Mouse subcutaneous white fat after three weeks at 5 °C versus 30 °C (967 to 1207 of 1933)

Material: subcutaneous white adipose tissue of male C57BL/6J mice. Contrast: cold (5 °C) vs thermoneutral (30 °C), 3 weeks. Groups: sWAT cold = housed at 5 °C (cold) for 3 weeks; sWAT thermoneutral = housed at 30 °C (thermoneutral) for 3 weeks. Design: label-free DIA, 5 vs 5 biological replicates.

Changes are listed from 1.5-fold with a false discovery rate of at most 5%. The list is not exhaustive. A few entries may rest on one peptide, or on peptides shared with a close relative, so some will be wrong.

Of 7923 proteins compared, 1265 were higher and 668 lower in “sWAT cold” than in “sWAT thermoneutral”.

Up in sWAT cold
  Lactb2, Endoribonuclease LACTB2 [2.8×, 5/5 agree]
  Cox16, Cytochrome c oxidase assembly protein COX16 homolog, mitochondrial [2.8×, 5/5 agree]
  Samm50, Sorting and assembly machinery component 50 homolog [2.7×, 5/5 agree]
  Cbr4, 3-oxoacyl-[acyl-carrier-protein] reductase [2.7×, 5/5 agree]
  Hax1, HCLS1-associated protein X-1 [2.7×, 5/5 agree]
  Opa1, Dynamin-like GTPase OPA1, mitochondrial [2.7×, 5/5 agree]
  Trmu, Mitochondrial tRNA-specific 2-thiouridylase 1 [2.7×, 5/5 agree]
  Mrpl11, Large ribosomal subunit protein uL11m [2.7×, 5/5 agree]
  Ndufaf7, Protein arginine methyltransferase NDUFAF7, mitochondrial [2.7×, 5/5 agree]
  Gcsh, Glycine cleavage system H protein, mitochondrial [2.7×, 5/5 agree]
  Dlg5, Disks large homolog 5 [2.7×, 5/5 agree]
  Mrps9, Small ribosomal subunit protein uS9m [2.7×, 5/5 agree]
  Adprhl1, Inactive ADP-ribosyltransferase ARH2 [2.7×, 5/5 agree]
  Sdhaf1, Succinate dehydrogenase assembly factor 1, mitochondrial [2.7×, 5/5 agree]
  Acat1, Acetyl-CoA acetyltransferase, mitochondrial [2.7×, 5/5 agree]
  Pgd, 6-phosphogluconate dehydrogenase, decarboxylating [2.7×, 5/5 agree]
  Reep6, Receptor expression-enhancing protein 6 [2.7×, 5/5 agree]
  Aars2, Alanine--tRNA ligase, mitochondrial [2.7×, 5/5 agree]
  Eci3/Eci2, Enoyl-CoA delta isomerase 3, peroxisomal [2.7×, 5/5 agree]
  Atpaf2, ATP synthase mitochondrial F1 complex assembly factor 2 [2.7×, 5/5 agree]
  Amacr, Alpha-methylacyl-CoA racemase [2.7×, 5/5 agree]
  Bckdhb, 2-oxoisovalerate dehydrogenase subunit beta, mitochondrial [2.7×, 5/5 agree]
  Eci2, Enoyl-CoA delta isomerase 2 [2.7×, 5/5 agree]
  Clpx, ATP-dependent clpX-like chaperone, mitochondrial [2.7×, 5/5 agree]
  Fam136a, Protein FAM136A [2.7×, 5/5 agree]
  Ptgr3, Prostaglandin reductase-3 [2.7×, 5/5 agree]
  Mrm3, rRNA methyltransferase 3, mitochondrial [2.7×, 5/5 agree]
  Mrpl54, Large ribosomal subunit protein mL54 [2.7×, 5/5 agree]
  Micos10, MICOS complex subunit Mic10 [2.7×, 5/5 agree]
  Ccdc51, Mitochondrial potassium channel [2.7×, 5/5 agree]
  Kmt2a, Histone-lysine N-methyltransferase 2A [2.7×, 5/5 agree]
  Mrpl45, Large ribosomal subunit protein mL45 [2.7×, 5/5 agree]
  Mrpl21, Large ribosomal subunit protein bL21m [2.7×, 5/5 agree]
  Zmiz2, Zinc finger MIZ domain-containing protein 2 [2.7×, 3/3 agree]
  Chchd4, Mitochondrial intermembrane space import and assembly protein 40 [2.7×, 5/5 agree]
  Hint2, Adenosine 5'-monophosphoramidase HINT2 [2.7×, 5/5 agree]
  Mrpl18, Large ribosomal subunit protein uL18m [2.7×, 5/5 agree]
  Tufm, Elongation factor Tu, mitochondrial [2.6×, 5/5 agree]
  Mrps10, Small ribosomal subunit protein uS10m [2.6×, 5/5 agree]
  Glul, Glutamine synthetase [2.6×, 5/5 agree]
  Uqcc2, Ubiquinol-cytochrome c reductase complex assembly factor 2 [2.6×, 5/5 agree]
  Ank2/Afg3l2, Ankyrin-2 [2.6×, 5/5 agree]
  Mrpl24, Large ribosomal subunit protein uL24m [2.6×, 5/5 agree]
  Sugct, Succinyl-CoA:glutarate CoA-transferase [2.6×, 5/5 agree]
  Hccs, Holocytochrome c-type synthase [2.6×, 5/5 agree]
  Phb1, Prohibitin 1 [2.6×, 5/5 agree]
  Dap3, Small ribosomal subunit protein mS29 [2.6×, 5/5 agree]
  Mrpl19, Large ribosomal subunit protein bL19m [2.6×, 5/5 agree]
  Tomm20, Mitochondrial import receptor subunit TOM20 homolog [2.6×, 5/5 agree]
  Coa3, Cytochrome c oxidase assembly factor 3 homolog, mitochondrial [2.6×, 5/5 agree]
  Hsd17b8, (3R)-3-hydroxyacyl-CoA dehydrogenase [2.6×, 5/5 agree]
  Tmem11, Transmembrane protein 11, mitochondrial [2.6×, 5/5 agree]
  Gatb, Glutamyl-tRNA(Gln) amidotransferase subunit B, mitochondrial [2.6×, 5/5 agree]
  Mtfmt, Methionyl-tRNA formyltransferase, mitochondrial [2.6×, 5/5 agree]
  Tefm, Transcription elongation factor, mitochondrial [2.6×, 5/5 agree]
  Mrpl47, Large ribosomal subunit protein uL29m [2.6×, 5/5 agree]
  Ecsit, Evolutionarily conserved signaling intermediate in Toll pathway, mitochondrial [2.6×, 5/5 agree]
  Mrpl16, Large ribosomal subunit protein uL16m [2.6×, 5/5 agree]
  Gpi, Glucose-6-phosphate isomerase [2.6×, 5/5 agree]
  Sirt4, NAD-dependent protein lipoamidase sirtuin-4, mitochondrial [2.6×, 5/5 agree]
  Fdx1, Adrenodoxin, mitochondrial [2.6×, 5/5 agree]
  Apool, MICOS complex subunit Mic27 [2.6×, 5/5 agree]
  Sirt5, NAD-dependent protein deacylase sirtuin-5, mitochondrial [2.6×, 5/5 agree]
  Spg7, Mitochondrial inner membrane m-AAA protease component paraplegin [2.6×, 5/5 agree]
  Pc, Pyruvate carboxylase, mitochondrial [2.6×, 5/5 agree]
  Selenbp2, Selenium-binding protein 2 [2.6×, 5/5 agree]
  Fmc1, Protein FMC1 homolog [2.6×, 5/5 agree]
  Afg3l1, Mitochondrial inner membrane m-AAA protease component AFG3L1 [2.6×, 5/5 agree]
  Aldh5a1, Succinate-semialdehyde dehydrogenase, mitochondrial [2.6×, 5/5 agree]
  Mtfr1, Mitochondrial fission regulator 1 [2.6×, 5/5 agree]
  Mrps15, Small ribosomal subunit protein uS15m [2.6×, 5/5 agree]
  Parl, Presenilin-associated rhomboid-like protein, mitochondrial [2.6×, 5/5 agree]
  Ciapin1, Anamorsin [2.6×, 5/5 agree]
  Foxred1, FAD-dependent oxidoreductase domain-containing protein 1 [2.6×, 5/5 agree]
  Tm7sf2, Delta(14)-sterol reductase TM7SF2 [2.6×, 5/5 agree]
  Mtpap, Poly(A) RNA polymerase, mitochondrial [2.6×, 5/5 agree]
  Poldip2, Polymerase delta-interacting protein 2 [2.5×, 5/5 agree]
  Tsfm, Elongation factor Ts, mitochondrial [2.5×, 5/5 agree]
  Clstn3, Calsyntenin-3 [2.5×, 5/5 agree]
  Hibch, 3-hydroxyisobutyryl-CoA hydrolase, mitochondrial [2.5×, 5/5 agree]
  Taf6l, TAF6-like RNA polymerase II p300/CBP-associated factor-associated factor 65 kDa subunit 6L [2.5×, 5/5 agree]
  Lamtor5, Ragulator complex protein LAMTOR5 [2.5×, 5/5 agree]
  Atp5pf, ATP synthase peripheral stalk subunit F6, mitochondrial [2.5×, 5/5 agree]
  Fam185a, Protein FAM185A [2.5×, 5/5 agree]
  Ndufaf2, NADH dehydrogenase [ubiquinone] 1 alpha subcomplex assembly factor 2 [2.5×, 5/5 agree]
  Nfya, Nuclear transcription factor Y subunit alpha [2.5×, 2/2 agree]
  Znf316, Zinc finger protein 316 [2.5×, 5/5 agree]
  Mtif2, Translation initiation factor IF-2, mitochondrial [2.5×, 5/5 agree]
  Afg3l2, Mitochondrial inner membrane m-AAA protease component AFG3L2 [2.5×, 5/5 agree]
  Gatd3, Glutamine amidotransferase-like class 1 domain-containing protein 3, mitochondrial [2.5×, 5/5 agree]
  Tmem177, Transmembrane protein 177 [2.5×, 5/5 agree]
  Trmt10c, tRNA methyltransferase 10 homolog C [2.5×, 5/5 agree]
  Auh, Methylglutaconyl-CoA hydratase, mitochondrial [2.5×, 5/5 agree]
  Mvd, Diphosphomevalonate decarboxylase [2.5×, 5/5 agree]
  Tmlhe, Trimethyllysine dioxygenase, mitochondrial [2.5×, 5/5 agree]
  Abhd6, Monoacylglycerol lipase ABHD6 [2.5×, 5/5 agree]
  G6pd2/G6pdx, Glucose-6-phosphate 1-dehydrogenase 2 [2.5×, 5/5 agree]
  Alas1, 5-aminolevulinate synthase, non-specific, mitochondrial [2.5×, 5/5 agree]
  Pex11a, Peroxisomal membrane protein 11A [2.5×, 5/5 agree]
  Rilp, Rab-interacting lysosomal protein [2.5×, 5/5 agree]
  Acsm3, Acyl-coenzyme A synthetase ACSM3, mitochondrial [2.5×, 5/5 agree]
  Trap1, Heat shock protein 75 kDa, mitochondrial [2.5×, 5/5 agree]
  Rpusd3, Mitochondrial mRNA pseudouridine synthase Rpusd3 [2.5×, 5/5 agree]
  Ak2, Adenylate kinase 2, mitochondrial [2.5×, 5/5 agree]
  Mtif3, Translation initiation factor IF-3, mitochondrial [2.5×, 5/5 agree]
  Fars2, Phenylalanine--tRNA ligase, mitochondrial [2.5×, 5/5 agree]
  Pgam1, Phosphoglycerate mutase 1 [2.5×, 5/5 agree]
  Mrpl44, Large ribosomal subunit protein mL44 [2.5×, 5/5 agree]
  Chchd6, MICOS complex subunit Mic25 [2.5×, 5/5 agree]
  Nudt8, Mitochondrial coenzyme A diphosphatase NUDT8 [2.5×, 5/5 agree]
  Ccdc69, Coiled-coil domain-containing protein 69 [2.5×, 5/5 agree]
  Rdh11, Retinol dehydrogenase 11 [2.5×, 5/5 agree]
  Phyhip, Phytanoyl-CoA hydroxylase-interacting protein [2.5×, 5/5 agree]
  Slc25a32, Solute carrier family 25 member 32 [2.5×, 5/5 agree]
  Mrps2, Small ribosomal subunit protein uS2m [2.5×, 5/5 agree]
  Cimap1b, Ciliary microtubule associated protein 1B [2.4×, 5/5 agree]
  Perm1, PGC-1 and ERR-induced regulator in muscle protein 1 [2.4×, 5/5 agree]
  Amph, Amphiphysin [2.4×, 5/5 agree]
  Vars2, Valine--tRNA ligase, mitochondrial [2.4×, 5/5 agree]
  Glrx2, Glutaredoxin-2, mitochondrial [2.4×, 5/5 agree]

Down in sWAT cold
  Cblb, E3 ubiquitin-protein ligase CBL-B [1.6×, 5/5 agree]
  Ube2d1, Ubiquitin-conjugating enzyme E2 D1 [1.6×, 5/5 agree]
  Aldh18a1, Delta-1-pyrroline-5-carboxylate synthase [1.6×, 5/5 agree]
  Traf7, E3 ubiquitin-protein ligase TRAF7 [1.6×, 5/5 agree]
  Nagk, N-acetyl-D-glucosamine kinase [1.6×, 5/5 agree]
  H2bc21, Histone H2B type 2-E [1.6×, 5/5 agree]
  Afm, Afamin [1.6×, 5/5 agree]
  Kctd8, BTB/POZ domain-containing protein KCTD8 [1.6×, 5/5 agree]
  Rpa1, Replication protein A 70 kDa DNA-binding subunit [1.6×, 5/5 agree]
  Palm, Paralemmin-1 [1.6×, 5/5 agree]
  Rgs10, Regulator of G-protein signaling 10 [1.6×, 5/5 agree]
  Tbl1x, F-box-like/WD repeat-containing protein TBL1X [1.6×, 5/5 agree]
  Dcp1a, mRNA-decapping enzyme 1A [1.6×, 5/5 agree]
  Marcksl1, MARCKS-related protein [1.6×, 5/5 agree]
  Exosc1, Exosome complex component CSL4 [1.6×, 5/5 agree]
  Sh3bp1, SH3 domain-binding protein 1 [1.6×, 5/5 agree]
  Ebna1bp2, Probable rRNA-processing protein EBP2 [1.6×, 4/4 agree]
  Rigi, Antiviral innate immune response receptor RIG-I [1.6×, 5/5 agree]
  Pcif1, mRNA (2'-O-methyladenosine-N(6)-)-methyltransferase [1.6×, 5/5 agree]
  Ap4b1, AP-4 complex subunit beta-1 [1.6×, 5/5 agree]
  Lrp1, Prolow-density lipoprotein receptor-related protein 1 [1.6×, 5/5 agree]
  Gpatch8, G patch domain-containing protein 8 [1.6×, 5/5 agree]
  Acap1, Arf-GAP with coiled-coil, ANK repeat and PH domain-containing protein 1 [1.6×, 3/3 agree]
  Abca9, ATP-binding cassette sub-family A member 9 [1.6×, 5/5 agree]
  Casp1, Caspase-1 [1.6×, 5/5 agree]
  Ddx50, ATP-dependent RNA helicase DDX50 [1.6×, 5/5 agree]
  Rela, Transcription factor p65 [1.6×, 5/5 agree]
  Rps6ka1/Rps6ka3, Ribosomal protein S6 kinase alpha-1 [1.6×, 5/5 agree]
  Rbbp5, Retinoblastoma-binding protein 5 [1.6×, 5/5 agree]
  Arrb1, Beta-arrestin-1 [1.6×, 5/5 agree]
  Gsn, Gelsolin [1.6×, 5/5 agree]
  Ces2c, Acylcarnitine hydrolase [1.6×, 4/5 agree]
  Aldh1a3, Retinaldehyde dehydrogenase 3 [1.6×, 5/5 agree]
  Dcp2, m7GpppN-mRNA hydrolase [1.6×, 4/4 agree]
  Srsf3, Serine/arginine-rich splicing factor 3 [1.6×, 5/5 agree]
  Rnf2, E3 ubiquitin-protein ligase RING2 [1.6×, 5/5 agree]
  Ces2e/Ces2c, Pyrethroid hydrolase Ces2e [1.6×, 5/5 agree]
  Ada, Adenosine deaminase [1.6×, 5/5 agree]
  Kirrel1, Kin of IRRE-like protein 1 [1.6×, 5/5 agree]
  Nid1, Nidogen-1 [1.6×, 5/5 agree]
  Snx8, Sorting nexin-8 [1.6×, 5/5 agree]
  Pllp, Plasmolipin [1.6×, 5/5 agree]
  Tns3, Tensin-3 [1.6×, 5/5 agree]
  Ilkap, Integrin-linked kinase-associated serine/threonine phosphatase 2C [1.6×, 5/5 agree]
  Pcnt, Pericentrin [1.6×, 5/5 agree]
  Rprd1b, Regulation of nuclear pre-mRNA domain-containing protein 1B [1.6×, 5/5 agree]
  Ripk2, Receptor-interacting serine/threonine-protein kinase 2 [1.6×, 5/5 agree]
  Snrpf, Small nuclear ribonucleoprotein F [1.6×, 5/5 agree]
  Taok1/Taok3, Serine/threonine-protein kinase TAO1 [1.6×, 5/5 agree]
  Stat2, Signal transducer and activator of transcription 2 [1.6×, 5/5 agree]
  Plcb2, 1-phosphatidylinositol 4,5-bisphosphate phosphodiesterase beta-2 [1.6×, 4/4 agree]
  P01881, Ig delta chain C region secreted form [1.6×, 3/3 agree]
  Eif2ak3, Eukaryotic translation initiation factor 2-alpha kinase 3 [1.6×, 5/5 agree]
  Xrcc5, X-ray repair cross-complementing protein 5 [1.6×, 5/5 agree]
  Hip1, Huntingtin-interacting protein 1 [1.6×, 5/5 agree]
  Med12, Mediator of RNA polymerase II transcription subunit 12 [1.5×, 5/5 agree]
  Dph7, Diphthine methyltransferase [1.5×, 5/5 agree]
  Ppil4, Peptidyl-prolyl cis-trans isomerase-like 4 [1.5×, 5/5 agree]
  Cbx3, Chromobox protein homolog 3 [1.5×, 5/5 agree]
  Ppic, Peptidyl-prolyl cis-trans isomerase C [1.5×, 5/5 agree]
  Rpp30, Ribonuclease P protein subunit p30 [1.5×, 5/5 agree]
  Hcls1, Hematopoietic lineage cell-specific protein [1.5×, 5/5 agree]
  Gsdmd, Gasdermin-D [1.5×, 5/5 agree]
  Hephl1/Cp/Heph, Ferroxidase HEPHL1 [1.5×, 5/5 agree]
  Nsd3, Histone-lysine N-methyltransferase NSD3 [1.5×, 5/5 agree]
  Ramac, RNA guanine-N7 methyltransferase activating subunit [1.5×, 5/5 agree]
  Tln2, Talin-2 [1.5×, 5/5 agree]
  Ugt1a6, UDP-glucuronosyltransferase 1A6 [1.5×, 5/5 agree]
  Slc7a5, Large neutral amino acids transporter small subunit 1 [1.5×, 5/5 agree]
  Smchd1, Structural maintenance of chromosomes flexible hinge domain-containing protein 1 [1.5×, 5/5 agree]
  Pcna, Proliferating cell nuclear antigen [1.5×, 5/5 agree]
  Ifi211/Ifi204/Ifi205a, Interferon-activable protein 211 [1.5×, 5/5 agree]
  Art3, Ecto-ADP-ribosyltransferase 3 [1.5×, 5/5 agree]
  Ubtf, Nucleolar transcription factor 1 [1.5×, 5/5 agree]
  Gabpa, GA-binding protein alpha chain [1.5×, 5/5 agree]
  Inpp5f, Phosphatidylinositide phosphatase SAC2 [1.5×, 5/5 agree]
  Tmem182, Transmembrane protein 182 [1.5×, 5/5 agree]
  Max, Protein max [1.5×, 5/5 agree]
  Arl5a/Arl5b, ADP-ribosylation factor-like protein 5A [1.5×, 5/5 agree]
  Gbp3, Guanylate-binding protein 3 [1.5×, 5/5 agree]
  Otulinl, Inactive ubiquitin thioesterase OTULINL [1.5×, 5/5 agree]
  Dnaaf1, Dynein axonemal assembly factor 1 [1.5×, 5/5 agree]
  Phf14, PHD finger protein 14 [1.5×, 4/5 agree]
  Snrnp40, U5 small nuclear ribonucleoprotein 40 kDa protein [1.5×, 5/5 agree]
  Exosc3, Exosome complex component RRP40 [1.5×, 5/5 agree]
  Riox2, Ribosomal oxygenase 2 [1.5×, 5/5 agree]
  Utp15, U3 small nucleolar RNA-associated protein 15 homolog [1.5×, 5/5 agree]
  Tenm4, Teneurin-4 [1.5×, 5/5 agree]
  Anapc7, Anaphase-promoting complex subunit 7 [1.5×, 5/5 agree]
  Arhgap25, Rho GTPase-activating protein 25 [1.5×, 5/5 agree]
  Hexa, Beta-hexosaminidase subunit alpha [1.5×, 5/5 agree]
  Gamt, Guanidinoacetate N-methyltransferase [1.5×, 5/5 agree]
  Dennd2d, DENN domain-containing protein 2D [1.5×, 5/5 agree]
  C1ra, Complement C1r-A subcomponent [1.5×, 5/5 agree]
  Eogt, EGF domain-specific O-linked N-acetylglucosamine transferase [1.5×, 5/5 agree]
  Aoc3, Amine oxidase [copper-containing] 3 [1.5×, 5/5 agree]
  Snx30, Sorting nexin-30 [1.5×, 5/5 agree]
  Cpa3, Mast cell carboxypeptidase A [1.5×, 5/5 agree]
  Cggbp1, CGG triplet repeat-binding protein 1 [1.5×, 5/5 agree]
  Pip4k2a/Pip4k2b, Phosphatidylinositol 5-phosphate 4-kinase type-2 alpha [1.5×, 5/5 agree]
  Epb42/F13a1, Protein 4.2 [1.5×, 4/5 agree]
  Myadm, Myeloid-associated differentiation marker [1.5×, 5/5 agree]
  Oasl2, 2'-5'-oligoadenylate synthase-like protein 2 [1.5×, 5/5 agree]
  Mrc1, Macrophage mannose receptor 1 [1.5×, 5/5 agree]
  Stmn1/Stmn2, Stathmin [1.5×, 5/5 agree]
  Q9CPS8, Small membrane A-kinase anchor protein [1.5×, 5/5 agree]
  Cd55, Complement decay-accelerating factor, GPI-anchored [1.5×, 5/5 agree]
  Esrra, Steroid hormone receptor ERR1 [1.5×, 5/5 agree]
  Gbp7, Guanylate-binding protein 7 [1.5×, 5/5 agree]
  Atp2b4, Plasma membrane calcium-transporting ATPase 4 [1.5×, 5/5 agree]
  Ints5, Integrator complex subunit 5 [1.5×, 5/5 agree]
  F13b, Coagulation factor XIII B chain [1.5×, 5/5 agree]
  Magoh/Magohb, Protein mago nashi homolog [1.5×, 5/5 agree]
  Rpl7l1, Large ribosomal subunit protein uL30-like 1 [1.5×, 5/5 agree]
  Erp29, Endoplasmic reticulum resident protein 29 [1.5×, 5/5 agree]
  Pbx1, Pre-B-cell leukemia transcription factor 1 [1.5×, 4/4 agree]
  Lxn, Latexin [1.5×, 5/5 agree]
  Serping1, Plasma protease C1 inhibitor [1.5×, 5/5 agree]
  Virma, Protein virilizer homolog [1.5×, 4/4 agree]
  Ctsh, Pro-cathepsin H [1.5×, 5/5 agree]
  Fmnl1, Formin-like protein 1 [1.5×, 5/5 agree]